Title: Srrt (Arsenite-resistance protein 2), Rattus norvegicus

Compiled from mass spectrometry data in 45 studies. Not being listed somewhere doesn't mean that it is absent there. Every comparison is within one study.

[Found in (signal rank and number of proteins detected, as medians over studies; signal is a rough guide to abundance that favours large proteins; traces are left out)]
- R28 cells; #150 of 4200 (1 study)
- INS-1 cells; #790 of 5000 (1 study)
- INS-1E cells; #890 of 6300 (2 studies, 710 to 1100)
- NR8383 cells; #920 of 6000 (1 study)
- neurointermediate lobe of pituitary; #1100 of 7000 (1 study)
- RCS cells; #870 of 3400 (1 study)
- bone marrow mesenchymal stromal cells; #1300 of 7300 (1 study)
- lung; #1500 of 7600 (2 studies, 1400 to 1500)
- cultured neuronal cells; #1400 of 6300 (1 study)
- PC12 cells; #1100 of 3900 (1 study)
- cortical neurons; #1100 of 3300 (2 studies, 970 to 1200)
- nucleus accumbens; #1600 of 5900 (2 studies, 1200 to 2000)
- testis; #1400 of 4400 (2 studies, 1000 to 1800)
- cardiomyocyte-neuron co-culture; #1100 of 2500 (1 study)
- oligodendrocyte precursor cells; #1300 of 3400 (1 study)
- visual cortex; #1000 of 1900 (1 study)
- submandibular gland; #1600 of 4700 (1 study)
- glomerulus; #1800 of 6200 (1 study)
- astrocytes; #1400 of 3700 (1 study)
- atrial cardiomyocytes; #1600 of 4400 (1 study)
- kidney; #2000 of 6200 (2 studies, 1600 to 2300)
- cardiomyocytes; #1900 of 5500 (1 study)
- kidney tubules; #2100 of 5900 (1 study)
- medial prefrontal cortex; #2100 of 4500 (1 study)
- liver; #1900 of 3600 (4 studies, 990 to 2100)
- frontal cortex; #2400 of 5800 (2 studies, 2400 to 2500)
- right atrium; #2500 of 5700 (1 study)
- heart; #2300 of 4600 (3 studies, 2000 to 2400)
- left atrium; #2500 of 5600 (1 study)
- cerebellum molecular layer; #2600 of 5100 (1 study)
- left ventricle; #2700 of 5400 (1 study)
- right ventricle; #2700 of 5300 (1 study)
- skeletal muscle; #2200 of 3400 (1 study)
- brain; #2400 of 3900 (1 study)
- spinal cord; #3400 of 6700 (2 studies, 2500 to 4300)
- hippocampus; #2900 of 4800 (5 studies, 2400 to 3800)
- trigeminal ganglion; #2900 of 4800 (1 study)

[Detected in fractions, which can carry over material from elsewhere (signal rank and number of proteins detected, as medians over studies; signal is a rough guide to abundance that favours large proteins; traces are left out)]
- INS-1E cells, nucleus; #280 of 9300 (1 study)
- INS-1E cells, membranes; #860 of 9300 (1 study)
- L6 myoblasts, membranes; #1800 of 6200 (1 study)

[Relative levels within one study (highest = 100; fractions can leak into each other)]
- testis 100, lung 62, kidney 60, skeletal muscle 30
- fractions of INS-1E cells: nucleus 100, membranes 17, whole 14, cytoplasm 4

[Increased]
- angiotumoroid (tumor cells plus microvascular fragments) vs tumor cell spheroid — angiotumoroids of primary rat breast tumor cells co-cultured with adipose-derived microvascular fragments in low-attachment culture vs spheroids of primary rat breast tumor cells grown in low-attachment culture — 1.6x (n=4)
- 3 days of differentiation vs undifferentiated myoblasts — membrane-enriched fraction of rat L6 myoblast cell line differentiated into myotubes — 1.6x (n=3)
- 7-day myotubes vs undifferentiated myoblasts — membrane-enriched fraction of rat L6 myoblast cell line differentiated into myotubes — 1.6x (n=3)

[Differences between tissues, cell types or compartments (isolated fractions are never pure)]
- cytoplasm vs total lysate — Rattus norvegicus INS-1E cells — 4.9x lower (n=3)
- nucleus vs total lysate — Rattus norvegicus INS-1E cells — 6.7x higher (n=3)
- leg muscle vs kidney — Rattus norvegicus — 1.8x lower (n=4)
- testis vs kidney — Rattus norvegicus — 1.7x higher (n=4)